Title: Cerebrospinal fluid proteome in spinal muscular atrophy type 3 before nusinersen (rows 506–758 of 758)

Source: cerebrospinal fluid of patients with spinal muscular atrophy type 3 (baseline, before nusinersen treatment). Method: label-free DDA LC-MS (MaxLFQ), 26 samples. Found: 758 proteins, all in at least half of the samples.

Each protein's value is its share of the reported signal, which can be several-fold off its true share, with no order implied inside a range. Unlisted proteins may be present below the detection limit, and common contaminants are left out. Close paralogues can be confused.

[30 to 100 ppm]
gene name	name
ADAM11	Disintegrin and metalloproteinase domain-containing protein 11
ADGRB2	Adhesion G protein-coupled receptor B2
ADGRL3	Adhesion G protein-coupled receptor L3
AP2B1	AP-2 complex subunit beta
APOM	Apolipoprotein M
BGN	Biglycan
BLVRB	Flavin reductase (NADPH)
C1QTNF5	Complement C1q tumor necrosis factor-related protein 5
CA11	Carbonic anhydrase-related protein 11
CACHD1	VWFA and cache domain-containing protein 1
CANX	Calnexin
CAT	Catalase
CD55	Complement decay-accelerating factor
CHRD	Chordin
CHRDL1	Chordin-like protein 1
CLSTN2	Calsyntenin-2
CNTN3	Contactin-3
CNTN6	Contactin-6
COCH	Cochlin
CPN2	Carboxypeptidase N subunit 2
DCC	Netrin receptor DCC
DIPK1C	Divergent protein kinase domain 1C
EFNA1	Ephrin-A1
F9	Coagulation factor IX
FBN1	Fibrillin-1
FGFR3	Fibroblast growth factor receptor 3
FRZB	Secreted frizzled-related protein 3
FSTL5	Follistatin-related protein 5
GALNT1	Polypeptide N-acetylgalactosaminyltransferase 1
GDI1	Rab GDP dissociation inhibitor alpha
GLDN	Gliomedin
GNS	N-acetylglucosamine-6-sulfatase
GOT2	Aspartate aminotransferase, mitochondrial
GPLD1	Phosphatidylinositol-glycan-specific phospholipase D
GPR158	Metabotropic glycine receptor
HABP2	Factor VII-activating protease
HS6ST3	Heparan-sulfate 6-O-sulfotransferase 3
ICAM5	Intercellular adhesion molecule 5
IGFBP3	Insulin-like growth factor-binding protein 3
IGFBP5	Insulin-like growth factor-binding protein 5
IGHV1-46	Immunoglobulin heavy variable 1-46
IGKV1-8/IGKV1-9	Immunoglobulin kappa variable 1-8
IGLV2-18	Immunoglobulin lambda variable 2-18
IGLV5-39/IGLV5-45	Immunoglobulin lambda variable 5-39
JAM2	Junctional adhesion molecule B
JCHAIN	Immunoglobulin J chain
LAMA2	Laminin subunit alpha-2
LCP1	Plastin-2
LRP11	Low-density lipoprotein receptor-related protein 11
LTBP4	Latent-transforming growth factor beta-binding protein 4
MASP1	Mannan-binding lectin serine protease 1
MLEC	Malectin
NDRG2	Protein NDRG2
NLGN1	Neuroligin-1
P4HB	Protein disulfide-isomerase
PAPLN	Papilin
PCDH7	Protocadherin-7
PCDH9	Protocadherin-9
PCDHAC2	Protocadherin alpha-C2
PCSK2	Neuroendocrine convertase 2
PDGFB	Platelet-derived growth factor subunit B
PLD4	5'-3' exonuclease PLD4
PLXDC1	Plexin domain-containing protein 1
PRDX1	Peroxiredoxin-1
PRDX6	Peroxiredoxin-6
PVALB	Parvalbumin alpha
QDPR	Dihydropteridine reductase
QSOX2	Sulfhydryl oxidase 2
RIDA	2-iminobutanoate/2-iminopropanoate deaminase
RTN4RL2	Reticulon-4 receptor-like 2
SCN3B	Sodium channel regulatory subunit beta-3
SDF4	45 kDa calcium-binding protein
SELENBP1	Methanethiol oxidase
SELL	L-selectin
SEMA3G	Semaphorin-3G
SERPINA10	Protein Z-dependent protease inhibitor
SHBG	Sex hormone-binding globulin
SIGLEC14/SIGLEC5	Sialic acid-binding Ig-like lectin 14
SLC3A2	Amino acid transporter heavy chain SLC3A2
SMPDL3B	Acid sphingomyelinase-like phosphodiesterase 3b
SOD2	Superoxide dismutase [Mn], mitochondrial
SORCS1	VPS10 domain-containing receptor SorCS1
SORCS3	VPS10 domain-containing receptor SorCS3
SPOCK2	Testican-2
SPON1	Spondin-1
TMEM132D	Transmembrane protein 132D
TMEM25	Transmembrane protein 25
TNR	Tenascin-R
XXYLT1	Xyloside xylosyltransferase 1
YWHAZ	14-3-3 protein zeta/delta
ZP2	Zona pellucida sperm-binding protein 2

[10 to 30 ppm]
gene	name
A0A0G2JRQ6	Ig-like domain-containing protein
ACYP2	Acylphosphatase-2
ADA2	Adenosine deaminase 2
ADAMTS8	A disintegrin and metalloproteinase with thrombospondin motifs 8
ANGPTL2	Angiopoietin-related protein 2
APCS	Serum amyloid P-component
APOB	Apolipoprotein B-100
ARSA	Arylsulfatase A
ATP1B1	Sodium/potassium-transporting ATPase subunit beta-1
B4GALNT4	N-acetyl-beta-glucosaminyl-glycoprotein 4-beta-N-acetylgalactosaminyltransferase 1
BCHE	Cholinesterase
BLMH	Bleomycin hydrolase
C1QTNF4	Complement C1q tumor necrosis factor-related protein 4
CA2	Carbonic anhydrase 2
CACNA2D2	Voltage-dependent calcium channel subunit alpha-2/delta-2
CACNA2D3	Voltage-dependent calcium channel subunit alpha-2/delta-3
CBR1	Carbonyl reductase [NADPH] 1
CD248	Endosialin
CDH10	Cadherin-10
CDH11	Cadherin-11
CDH5	Cadherin-5
CDH7	Cadherin-7
CELSR2	Cadherin EGF LAG seven-pass G-type receptor 2
CEMIP	Cell migration-inducing and hyaluronan-binding protein
CFL1	Cofilin-1
CHST10	Carbohydrate sulfotransferase 10
CHST15	Carbohydrate sulfotransferase 15
CNTNAP5	Contactin-associated protein-like 5
COL14A1	Collagen alpha-1(XIV) chain
COL15A1	Collagen alpha-1(XV) chain
COL4A2	Collagen alpha-2(IV) chain
COL6A2	Collagen alpha-2(VI) chain
COTL1	Coactosin-like protein
CSTB	Cystatin-B
CTSC	Dipeptidyl peptidase 1
DDAH1	N(G),N(G)-dimethylarginine dimethylaminohydrolase 1
DDR1	Epithelial discoidin domain-containing receptor 1
DSC2	Desmocollin-2
EFNB1	Ephrin-B1
ENPP5	Ectonucleotide pyrophosphatase/phosphodiesterase family member 5
EPHA7	Ephrin type-A receptor 7
ESAM	Endothelial cell-selective adhesion molecule
FBLN7	Fibulin-7
FGL2	Fibroleukin
FRRS1L	DOMON domain-containing protein FRRS1L
FSCN1	Fascin
FTL	Ferritin light chain
FUT11	GDP-fucose protein O-fucosyltransferase 4
GAA	Lysosomal alpha-glucosidase
GALNT10	Polypeptide N-acetylgalactosaminyltransferase 10
GALNT13	Polypeptide N-acetylgalactosaminyltransferase 13
GANAB	Neutral alpha-glucosidase AB
GDF11	Growth/differentiation factor 11
GGCT	Gamma-glutamylcyclotransferase
GLG1	Golgi apparatus protein 1
GRB2	Growth factor receptor-bound protein 2
H2BC9/H2BC15/H2BC4/…	Histone H2B type 1-H
HEG1	Protein HEG homolog 1
HGFAC	Hepatocyte growth factor activator serine protease
HPR	Haptoglobin-related protein
HPRT1	Hypoxanthine-guanine phosphoribosyltransferase
HTRA1	Serine protease HTRA1
HYAL1	Hyaluronidase-1
IFI30	Gamma-interferon-inducible lysosomal thiol reductase
IGF2	Insulin-like growth factor 2
IGHD	Immunoglobulin heavy constant delta
IGHV1-18	Immunoglobulin heavy variable 1-18
IGKV2-30/IGKV2D-30	Immunoglobulin kappa variable 2-30
IGLV9-49	Immunoglobulin lambda variable 9-49
IL1RAP	Interleukin-1 receptor accessory protein
ISLR2	Immunoglobulin superfamily containing leucine-rich repeat protein 2
ITIH3	Inter-alpha-trypsin inhibitor heavy chain H3
KLK11	Kallikrein-11
LAMA4	Laminin subunit alpha-4
LAMP1	Lysosome-associated membrane glycoprotein 1
LRP8	Low-density lipoprotein receptor-related protein 8
LRRN1	Leucine-rich repeat neuronal protein 1
LTBP2	Latent-transforming growth factor beta-binding protein 2
MAG	Myelin-associated glycoprotein
MAN1B1	Endoplasmic reticulum mannosyl-oligosaccharide 1,2-alpha-mannosidase
MANEAL	Glycoprotein endo-alpha-1,2-mannosidase-like protein
MARCKS	Myristoylated alanine-rich C-kinase substrate
MB	Myoglobin
METRN	Meteorin
METRNL	Meteorin-like protein
MRC2	C-type mannose receptor 2
MSN	Moesin
NAGA	Alpha-N-acetylgalactosaminidase
NAGLU	Alpha-N-acetylglucosaminidase
NDRG4	Protein NDRG4
NPEPPS	Puromycin-sensitive aminopeptidase
NPTN	Neuroplastin
NRP2	Neuropilin-2
NTRK3	NT-3 growth factor receptor
NUCB2	Nucleobindin-2
PCDH17	Protocadherin-17
PCDH8	Protocadherin-8
PCDHGC3	Protocadherin gamma-C3
PGM1	Phosphoglucomutase-1
PILRA	Paired immunoglobulin-like type 2 receptor alpha
PLA2G15	Lysosomal phospholipase A and acyltransferase
PLOD1	Procollagen-lysine,2-oxoglutarate 5-dioxygenase 1
PLOD3	Multifunctional procollagen lysine hydroxylase and glycosyltransferase LH3
PSAT1	Phosphoserine aminotransferase
PTPRK	Receptor-type tyrosine-protein phosphatase kappa
RCN1	Reticulocalbin-1
SDCBP	Syntenin-1
SEMA6A	Semaphorin-6A
SLC38A10	Solute carrier family 38 member 10
SMPDL3A	Cyclic GMP-AMP phosphodiesterase SMPDL3A
SORL1	Sortilin-related receptor
SORT1	Sortilin
SPINT1	Kunitz-type protease inhibitor 1
SPOCK3	Testican-3
ST6GAL2	Beta-galactoside alpha-2,6-sialyltransferase 2
ST8SIA3	Alpha-N-acetylneuraminate alpha-2,8-sialyltransferase ST8SIA3
STMN1	Stathmin
TAGLN	Transgelin
TALDO1	Transaldolase
TFRC	Transferrin receptor protein 1
THBS1	Thrombospondin-1
THBS2	Thrombospondin-2
TMEM132C	Transmembrane protein 132C
TUBA1B/TUBA1C/TUBA1A/…	Tubulin alpha-1B chain
VAPA	Vesicle-associated membrane protein-associated protein A
VIM	Vimentin
WFDC1	WAP four-disulfide core domain protein 1
YWHAG	14-3-3 protein gamma

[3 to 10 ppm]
symbol	protein name
ABI3BP	Target of Nesh-SH3
C4BPA	C4b-binding protein alpha chain
CA10	Carbonic anhydrase-related protein 10
CEL	Bile salt-activated lipase
CHI3L2	Chitinase-3-like protein 2
CLIC1	Chloride intracellular channel protein 1
COL12A1	Collagen alpha-1(XII) chain
COL5A1	Collagen alpha-1(V) chain
CSF2RA	Granulocyte-macrophage colony-stimulating factor receptor subunit alpha
CSPG4	Chondroitin sulfate proteoglycan 4
CYTL1	Cytokine-like protein 1
ENPP6	Glycerophosphocholine cholinephosphodiesterase ENPP6
F13A1	Coagulation factor XIII A chain
FCN3	Ficolin-3
GGT7	Glutathione hydrolase 7
GNAS	Neuroendocrine secretory protein 55
H4C1	Histone H4
IGKV6D-21	Immunoglobulin kappa variable 6D-21
LAIR1	Leukocyte-associated immunoglobulin-like receptor 1
MIA3	Transport and Golgi organization protein 1 homolog
MST1/MST1L	Hepatocyte growth factor-like protein
NEU1	Sialidase-1
NLGN2	Neuroligin-2
NME2/NME2P1	Nucleoside diphosphate kinase B
NXPH4	Neurexophilin-4
PTPRJ	Receptor-type tyrosine-protein phosphatase eta
PTPRM	Receptor-type tyrosine-protein phosphatase mu
RTN4RL1	Reticulon-4 receptor-like 1
SLC4A1	Band 3 anion transport protein
SLC5A5	Sodium/iodide cotransporter
SRPX	Sushi repeat-containing protein SRPX
YWHAB	14-3-3 protein beta/alpha

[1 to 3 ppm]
gene	description
BMP6	Bone morphogenetic protein 6
HSPA1A/HSPA1B	Heat shock 70 kDa protein 1A